## PF3D7_0515600 (Uncharacterized protein) in Plasmodium falciparum

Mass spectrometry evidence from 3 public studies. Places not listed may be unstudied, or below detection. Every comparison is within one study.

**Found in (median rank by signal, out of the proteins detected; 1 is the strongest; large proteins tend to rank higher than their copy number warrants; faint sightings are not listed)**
* stage V gametocytes  #460 of 2300 (1 study)
* cultured cells  #1500 of 4100 (1 study)
* gametocytes  #2800 of 4300 (1 study)

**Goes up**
* DPL deletion vs wild type, day 6, in Plasmodium falciparum IGP2 gametocytes in cultured human red blood cells: 2.4× (n=4)
* DPL deletion vs wild type, day 9, in Plasmodium falciparum IGP2 gametocytes in cultured human red blood cells: 1.9× (n=4)

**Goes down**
* GID1 knockout vs wild type, in Plasmodium falciparum parasites in cultured human red blood cells, whole cell lysate: 1.6× (n=5)
* GID2 knockout vs wild type, in Plasmodium falciparum parasites in cultured human red blood cells, whole cell lysate: 4× (n=5)
* GD1 knockout vs wild type, day 3, in Plasmodium falciparum gametocytes in cultured human red blood cells: 2.8× (n=5)
* GD1 knockout vs wild type, day 5, in Plasmodium falciparum gametocytes in cultured human red blood cells: 4.8× (n=5)

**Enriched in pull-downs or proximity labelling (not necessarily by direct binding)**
* Md1-TurboID with biotin vs untagged wild type, in streptavidin pull-downs from Plasmodium falciparum NF54 gametocytes: 4× (n=3)